proX – Glycine betaine/proline betaine-binding periplasmic protein in Escherichia coli

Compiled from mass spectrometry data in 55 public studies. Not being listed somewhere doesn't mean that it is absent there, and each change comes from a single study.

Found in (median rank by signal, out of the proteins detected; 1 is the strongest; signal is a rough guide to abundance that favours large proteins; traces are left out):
adhered cells; no. 340 of 1000 (1 study)
cultured cells; no. 520 of 1700 (44 studies, middle half 370 to 820)
cultured cells (Escherichia coli with Escherichia phage hildybeyeler); no. 920 of 2400 (1 study)
cultured cells (Escherichia coli with Escherichia virus T7); no. 990 of 2700 (1 study)
cultured cells (Escherichia coli with Piromyces finnis); no. 850 of 1600 (1 study)
cultured cells (Escherichia coli with Eggerthella lenta); no. 780 of 1300 (1 study)
biofilm; no. 1100 of 1800 (1 study)

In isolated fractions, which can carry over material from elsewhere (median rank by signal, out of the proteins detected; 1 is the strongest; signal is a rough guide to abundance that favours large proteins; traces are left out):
cultured cells, extracellular vesicles; no. 110 of 580 (1 study)
cultured cells, soluble high molecular weight fraction; no. 240 of 1800 (1 study)
cultured cells, 30S ribosomal particles; no. 240 of 1000 (1 study)
cultured cells, 20S particles; no. 300 of 1100 (1 study)
culture medium (Escherichia phage lambda with Escherichia coli); no. 420 of 1500 (1 study)

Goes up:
Escherichia coli K-12 MG1655 cells; L31 deletion vs wild type: 2× (n=3)
Escherichia coli K-12 cells; editing-deficient IleRS vs wild-type IleRS, both with clpB deletion and valine added: 2.8× (n=4)
Escherichia coli K-12 cells; valine added vs no addition, editing-deficient IleRS with clpB deletion: 2.3× (n=4)
Escherichia coli K-12 cells; valine added vs no addition, editing-deficient IleRS: 2.3× (n=4)
Escherichia coli W3110 Δrha cells carrying a rhamnose-inducible expression vector, grown in LB; periplasmic hGH production (Hbp signal peptide) vs empty vector: quantified only in Hbp-hGH (n=3)
Escherichia coli K-12 MG1655 cells grown in MOPS glucose minimal medium; aerobic vs anaerobic growth, wild type: 2.2× (n=3)
Escherichia coli K-12 DH5α cells grown in M9LB medium; exponential phase vs lag phase: 1.5× (n=3)
formatotrophic engineered Escherichia coli strains carrying a mevalonate pathway plasmid, grown on formate and glucose; K4M-derived strains (cnFDH) vs K4e parent (psFDH), during mevalonate production: 4.6× (n=4)
engineered formatotrophic Escherichia coli K4 strains carrying the mevalonate pathway plasmid; K4M* strain vs K4e parental strain, during mevalonate production: 5.1× (n=4)
engineered formatotrophic Escherichia coli K4 strains carrying the mevalonate pathway plasmid; evolved K4Me1 vs K4e parental strain, during mevalonate production: 4.2× (n=4)
engineered formatotrophic Escherichia coli K4 strains carrying the mevalonate pathway plasmid; evolved K4Me2 vs K4e parental strain, during mevalonate production: 4.5× (n=4)

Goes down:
Escherichia coli MG1655 cultures grown to mid-log phase; relA spoT double mutant vs wild type: 2.4× (n=3)
Escherichia coli K-12 DH5α cells grown in M9LB medium; early stationary phase vs exponential phase: 1.6× (n=3)
Escherichia coli K-12 MG1655 cells grown in Gutnick minimal medium and nitrogen-starved for 24 h; hfq deletion vs wild type: 2× (n=3)
Escherichia coli ATCC 25922 grown to early stationary phase in Mueller-Hinton broth; nitroxoline-resistant mutant M1 vs wild type: 1.9× (n=4)
Escherichia coli BW25113 cells grown anaerobically in LB with nitrate; tusA deletion vs wild type: 1.8× (n=3)
soluble fraction of E. coli delta metC cells grown in minimal medium to stationary phase; Resc4 expression vs natural metC expression: 2.1× (n=3)
engineered E. coli strain MX203 cultures; 0.5 mM IPTG vs no IPTG, phaB plasmid: 2.5× (n=3)
Escherichia coli K-12 MG1655 cells in late stationary phase LB culture; tsp deletion vs wild type: 2× (n=3)